Title: Mus musculus Sqor (Sulfide:quinone oxidoreductase, mitochondrial) (entries 1 to 181 of 363)

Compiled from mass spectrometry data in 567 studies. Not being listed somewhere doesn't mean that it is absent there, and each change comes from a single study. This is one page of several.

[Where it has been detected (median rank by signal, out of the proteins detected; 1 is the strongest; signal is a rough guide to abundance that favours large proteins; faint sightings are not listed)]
intestinal epithelial cells | rank 34 of 7300 (1 study)
colon epithelium (Mus musculus with Citrobacter rodentium) | rank 57 of 6300 (1 study)
proximal colon | rank 73 of 5900 (1 study)
colon epithelial cells | rank 68 of 4700 (5 studies, 39 to 2300)
large intestine | rank 110 of 7300 (1 study)
distal colon | rank 110 of 6000 (1 study)
cecum | rank 97 of 4200 (1 study)
gastric epithelial cells | rank 120 of 4400 (1 study)
colon absorptive progenitor cells | rank 92 of 1600 (1 study)
cecal submucosal edema | rank 120 of 2100 (1 study)
colon enterocytes | rank 110 of 1500 (1 study)
small intestine epithelium | rank 210 of 4200 (2 studies, 200 to 220)
colon | rank 190 of 3300 (12 studies, middle half 140 to 280)
peritoneal macrophages | rank 310 of 6800 (1 study)
colon crypt stem cells | rank 160 of 1600 (1 study)
stomach | rank 370 of 7700 (3 studies, 360 to 1400)
kidney tubules | rank 340 of 6100 (2 studies, 280 to 400)
intestinal crypts | rank 300 of 3800 (2 studies)
liver-recruited macrophages | rank 340 of 4600 (1 study)
feces (microbial community with Mus musculus) | rank 140 of 750 (1 study)
bone marrow neutrophils | rank 320 of 3700 (4 studies, 45 to 380)
pancreatic islets | rank 400 of 5500 (7 studies, 240 to 1100)
intestinal smooth muscle | rank 180 of 960 (1 study)
lung neutrophils | rank 360 of 4000 (2 studies, 250 to 480)
peritoneal exudate cells | rank 400 of 4700 (1 study)
pulmonary artery smooth muscle cells | rank 280 of 2200 (1 study)
colon (Mus musculus with Citrobacter rodentium) | rank 410 of 4700 (1 study)
reprogrammed hepatocytes | rank 380 of 3800 (1 study)
colon secretory progenitor cells | rank 210 of 1100 (1 study)
dorsal root ganglion macrophages | rank 280 of 1900 (1 study)
microglia | rank 510 of 5600 (10 studies, middle half 360 to 850)
hepatoma cells | rank 650 of 8600 (1 study)
forebrain | rank 610 of 7600 (1 study)
kidney | rank 500 of 4800 (28 studies, middle half 380 to 600)
left ventricle | rank 500 of 4700 (6 studies, 450 to 1100)
colonic mucus | rank 290 of 1500 (1 study)
cultured microglia | rank 630 of 7000 (1 study)
type II pneumocytes | rank 310 of 1600 (1 study)
KPK cells | rank 480 of 3700 (1 study)
splenic red pulp macrophages | rank 640 of 6400 (1 study)
pancreas | rank 670 of 7000 (3 studies, 320 to 800)
right ventricle | rank 560 of 4800 (4 studies, 440 to 1000)
small cell lung cancer cells | rank 620 of 5700 (1 study)
preosteoclasts | rank 610 of 5600 (1 study)
intestinal organoids | rank 560 of 4600 (3 studies, 360 to 640)
glomeruli | rank 830 of 9700 (1 study)
trachea | rank 300 of 1300 (1 study)
intestinal villus | rank 280 of 1000 (1 study)
glomerular endothelial cells | rank 550 of 4000 (1 study)
small intestine | rank 680 of 6000 (2 studies, 610 to 750)
spinal cord macrophages | rank 840 of 8400 (1 study)
thoracic aorta | rank 820 of 7900 (1 study)
alveolar macrophages | rank 590 of 4000 (1 study)
lung | rank 690 of 5400 (20 studies, middle half 530 to 980)
hepatocytes | rank 600 of 3900 (5 studies, 320 to 1900)
adipose tissue | rank 780 of 6500 (1 study)
kidney medullary cells | rank 630 of 4200 (1 study)
brain endothelial cells | rank 600 of 3700 (6 studies, 510 to 870)
blood myeloid cells | rank 760 of 6000 (1 study)
circle of Willis | rank 630 of 4000 (1 study)
mesangial cells | rank 590 of 3500 (1 study)
alveolar type 2 cells | rank 620 of 3700 (1 study)
gonadal adipose tissue | rank 810 of 6400 (1 study)
monocytic MDSCs | rank 440 of 1900 (1 study)
macrophages | rank 760 of 5500 (2 studies, 590 to 920)
blood basophils | rank 630 of 3700 (1 study)
right atrium | rank 770 of 5500 (2 studies, 510 to 1000)
immortalized macrophages | rank 630 of 3400 (2 studies, 600 to 650)
lymph node fibroblastic reticular cells | rank 570 of 2800 (1 study)
lung fibroblasts | rank 930 of 7100 (1 study)
liver | rank 740 of 4500 (93 studies, middle half 600 to 930)
Hoxb8-derived macrophages | rank 800 of 5100 (2 studies, 690 to 910)
kidney cortex | rank 480 of 1700 (2 studies, 360 to 590)
J774A.1 cells | rank 890 of 5900 (1 study)
kidney glomerulus | rank 1100 of 8800 (1 study)
pancreatic cancer organoids | rank 840 of 5100 (1 study)
intestine | rank 920 of 6000 (4 studies, 540 to 2700)
bone marrow-derived dendritic cells (Mus musculus with Murine coronavirus) | rank 600 of 2600 (1 study)
colon tuft cells | rank 340 of 830 (1 study)
left atrium | rank 880 of 5300 (2 studies, 560 to 1200)
jejunum | rank 830 of 4500 (4 studies, 410 to 1500)
liver sinusoidal endothelial cells | rank 1000 of 6500 (1 study)
bone marrow-derived dendritic cells | rank 670 of 2900 (2 studies, 560 to 780)
bone marrow | rank 840 of 4400 (4 studies, 720 to 1200)
aortic root | rank 630 of 2400 (1 study)
astrocytes | rank 1100 of 6800 (2 studies, 620 to 1500)
cardiomyocytes | rank 560 of 1800 (3 studies, 360 to 840)
liver endothelial cells | rank 840 of 4100 (1 study)
sperm | rank 860 of 4200 (3 studies, 240 to 900)
podocytes | rank 980 of 5500 (2 studies, 530 to 1400)
subcutaneous white adipose tissue | rank 1000 of 6100 (3 studies, 780 to 1200)
cortical GFP-negative cells | rank 850 of 3900 (2 studies, 680 to 1000)
heart | rank 820 of 3700 (32 studies, middle half 640 to 960)
ileum (Mus musculus with Schistosoma mansoni) | rank 450 of 1100 (1 study)
heart left ventricle | rank 650 of 2200 (7 studies, 370 to 810)
peritoneal mast cells | rank 970 of 4700 (1 study)
epididymal white adipose tissue | rank 1100 of 5500 (4 studies, 1000 to 1400)
back skin dermis | rank 620 of 1900 (1 study)
iKras PDAC cells | rank 1000 of 5100 (1 study)
skin fibroblasts | rank 1100 of 5400 (1 study)
glomerulus | rank 940 of 4200 (5 studies, 770 to 1500)
kidney (Mus musculus with Mouse kidney parvovirus) | rank 670 of 2100 (1 study)
C2C12 cells | rank 1100 of 6100 (2 studies, 910 to 1400)
bone marrow-derived macrophages | rank 880 of 3600 (13 studies, middle half 740 to 1100)
gastrocnemius muscle | rank 880 of 3400 (5 studies, 790 to 1400)
bEnd.3 cells | rank 1100 of 5300 (2 studies, 820 to 1400)
superior mesenteric artery | rank 740 of 2400 (1 study)
ileum | rank 610 of 1600 (3 studies, 380 to 660)
tendon | rank 940 of 3600 (1 study)
osteoclasts | rank 910 of 3400 (1 study)
NIH-3T3 cells | rank 1100 of 4600 (8 studies, middle half 850 to 1200)
Paneth cells | rank 1100 of 4600 (1 study)
Paneth cells (Mus musculus with Salmonella enterica) | rank 1100 of 4600 (1 study)
bone marrow monocytes | rank 1100 of 4100 (1 study)
KP-1 cells | rank 1000 of 3600 (1 study)
lineage-negative bone marrow cells | rank 1100 of 4000 (1 study)
subcutaneous adipose tissue | rank 1400 of 6200 (2 studies)
gonadal white adipocytes | rank 1600 of 7600 (1 study)
calvarial osteoblasts | rank 1300 of 4800 (1 study)
diaphragm | rank 1400 of 6100 (1 study)
MIN6 cells | rank 1700 of 8300 (1 study)
bone marrow-derived macrophages (Mus musculus with Mycobacterium avium) | rank 860 of 2100 (1 study)
submandibular gland | rank 1200 of 3900 (1 study)
tibialis anterior muscle | rank 920 of 2400 (2 studies, 710 to 1100)
prostate | rank 1100 of 3100 (2 studies)
TtT/GF cells | rank 850 of 2000 (1 study)
immortalized bone marrow-derived macrophages | rank 1300 of 4400 (5 studies, 1100 to 1900)
BV-2 cells | rank 1600 of 7100 (2 studies, 920 to 2400)
pericytes | rank 1400 of 5000 (1 study)
kidney abscess (Mus musculus with Staphylococcus aureus) | rank 890 of 2100 (1 study)
tenocytes | rank 1500 of 6200 (1 study)
primary hepatocytes | rank 1400 of 4900 (2 studies, 860 to 1900)
embryonic fibroblasts | rank 1600 of 6400 (20 studies, middle half 1000 to 2100)
skeletal muscle | rank 1200 of 3600 (11 studies, middle half 940 to 2100)
cecal contents (microbial community with Mus musculus) | rank 860 of 1800 (1 study)
aortic arch | rank 890 of 1900 (2 studies, 570 to 1200)
abscess interface (Mus musculus with Staphylococcus aureus) | rank 950 of 2200 (1 study)
IMG microglial cells | rank 1800 of 7700 (2 studies, 1700 to 1800)
quadriceps muscle | rank 1100 of 3100 (3 studies, 870 to 1400)
ear dermis | rank 900 of 2000 (1 study)
AML12 cells | rank 1300 of 4100 (3 studies, 1200 to 2200)
sublingual gland | rank 1300 of 3900 (1 study)
C2C12 myotubes | rank 1300 of 3700 (4 studies, 980 to 2400)
small mesenteric artery | rank 710 of 1100 (1 study)
visceral adipose tissue | rank 1700 of 6300 (2 studies, 1500 to 2000)
lacrimal gland | rank 840 of 1500 (1 study)
paw skin | rank 1800 of 6900 (2 studies, 1100 to 2600)
pancreatic cancer cells | rank 1900 of 7100 (1 study)
spleen | rank 1900 of 7000 (10 studies, middle half 1600 to 2800)
mIMCD-3 cells | rank 1600 of 5100 (2 studies, 1300 to 1900)
RIL-175 cells | rank 980 of 1900 (1 study)
brown adipose tissue | rank 1600 of 4600 (9 studies, middle half 1300 to 2000)
fibroblasts | rank 1800 of 6400 (2 studies, 700 to 3000)
muscle | rank 1400 of 3500 (2 studies, 830 to 1900)
RAW264.7 cells | rank 1700 of 4900 (3 studies, 760 to 2700)
aorta | rank 1500 of 4000 (4 studies, 1100 to 1900)
heart infarct border zone | rank 1300 of 2900 (1 study)
inhibitory forebrain neurons | rank 1500 of 3800 (1 study)
EpH4 cells | rank 1000 of 1800 (1 study)
sciatic nerve | rank 2000 of 6400 (5 studies, 1400 to 2300)
thymus | rank 2200 of 7800 (3 studies, 1600 to 3300)
primary myoblasts | rank 1900 of 6000 (1 study)
bone marrow inflammatory monocytes | rank 2000 of 6700 (1 study)
Hepa 1-6 cells | rank 2200 of 7800 (1 study)
lung tumor-derived cells | rank 1100 of 1800 (1 study)
cerebral microvessels | rank 1300 of 2300 (1 study)
GT1-7 cells | rank 1600 of 3700 (1 study)
calvaria | rank 1800 of 4600 (1 study)
testis | rank 2100 of 5900 (7 studies, 150 to 5700)
thalamus | rank 2600 of 8800 (1 study)
dorsal root ganglion | rank 2500 of 7900 (3 studies, 2300 to 3000)
synovial fluid | rank 1200 of 2000 (1 study)
pelvis | rank 2200 of 6100 (1 study)
forearm bone | rank 2300 of 6400 (1 study)
BMA3.1A7 cells | rank 2100 of 5500 (1 study)
activated CD4+ T cells | rank 2000 of 4600 (2 studies, 1700 to 2300)
naive CD4+ T cells | rank 1900 of 3800 (3 studies, 660 to 2400)
CD4+ T cells | rank 2500 of 7100 (4 studies, 1400 to 2700)
AML cells | rank 2300 of 5600 (1 study)
cortical cultures | rank 2000 of 4200 (1 study)
lung tumor | rank 2200 of 5000 (2 studies, 2100 to 2400)